**Sus scrofa Calnexin (CANX)**

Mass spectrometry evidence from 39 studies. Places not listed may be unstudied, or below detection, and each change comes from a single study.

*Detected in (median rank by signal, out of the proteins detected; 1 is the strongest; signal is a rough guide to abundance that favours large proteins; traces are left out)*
- anterior pituitary cells; no. 34 of 6400 (1 study)
- endometrium; no. 36 of 5100 (1 study)
- pituitary gland; no. 48 of 6400 (1 study)
- granulosa cells; no. 48 of 3700 (2 studies, 39 to 56)
- proximal colon; no. 59 of 3500 (1 study)
- ileum; no. 75 of 3300 (1 study)
- distal colon; no. 92 of 3200 (1 study)
- duodenum; no. 120 of 3500 (1 study)
- stomach fundus; no. 100 of 2400 (1 study)
- jejunum; no. 130 of 3500 (1 study)
- oocytes; no. 93 of 1700 (1 study)
- cecum; no. 130 of 3500 (1 study)
- IPEC-J2 cells (Sus scrofa with Salmonella enterica); no. 110 of 2100 (1 study)
- pancreatic ductal organoids; no. 230 of 8300 (1 study)
- breast; no. 120 of 2200 (1 study)
- stomach pylorus; no. 180 of 3000 (1 study)
- left ventricle; no. 240 of 5000 (1 study)
- liver; no. 210 of 3700 (2 studies, 180 to 250)
- pancreas; no. 290 of 6500 (2 studies, 250 to 320)
- jejunum (Sus scrofa domesticus with Porcine epidemic diarrhea virus); no. 130 of 1300 (1 study)
- jejunum; no. 140 of 1300 (1 study)
- right ventricle; no. 270 of 5000 (1 study)
- left atrium; no. 300 of 5200 (1 study)
- kidney; no. 270 of 3300 (1 study)
- right atrium; no. 360 of 5200 (1 study)
- peripheral blood mononuclear cells; no. 280 of 2800 (1 study)
- lung; no. 370 of 4600 (1 study)
- lung upper lobe; no. 320 of 2900 (1 study)
- lung lower lobe; no. 340 of 3200 (1 study)
- IPEC-J2 cells; no. 290 of 2000 (1 study)
- lung; no. 440 of 4200 (2 studies, 370 to 510)
- caudate nucleus; no. 480 of 5100 (1 study)
- bladder urothelium; no. 150 of 490 (1 study)
- heart; no. 260 of 1400 (1 study)
- vocal fold; no. 300 of 1600 (1 study)
- heart left ventricle; no. 380 of 2400 (2 studies, 370 to 390)
- airway leukocytes; no. 420 of 2400 (1 study)
- cerebral cortex; no. 630 of 4600 (1 study)
- articular cartilage; no. 220 of 520 (1 study)
- heart; no. 490 of 2400 (1 study)
- longissimus dorsi muscle; no. 750 of 5100 (1 study)
- artery; no. 510 of 2100 (1 study)
- glomerulus; no. 440 of 1400 (1 study)
- fermented sausage (Sus scrofa with Lactococcus lactis); no. 560 of 1900 (1 study)
- small intestine submucosa; no. 490 of 1300 (1 study)
- skeletal muscle; no. 520 of 780 (1 study)
- skeletal muscle; no. 1200 of 3000 (1 study)
- blood plasma; no. 690 of 1000 (1 study)

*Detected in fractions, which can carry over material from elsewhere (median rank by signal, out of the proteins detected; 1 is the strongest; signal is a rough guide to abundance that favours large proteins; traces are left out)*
- gastric parietal cells, stimulation-associated vesicles; no. 110 of 2400 (1 study)
- liver, microsomes; no. 210 of 1600 (1 study)
- gastric parietal cells, tubulovesicles; no. 270 of 2400 (1 study)
- liver, microsomes; no. 240 of 1800 (1 study)
- artery, decellularized extracellular matrix; no. 480 of 2400 (1 study)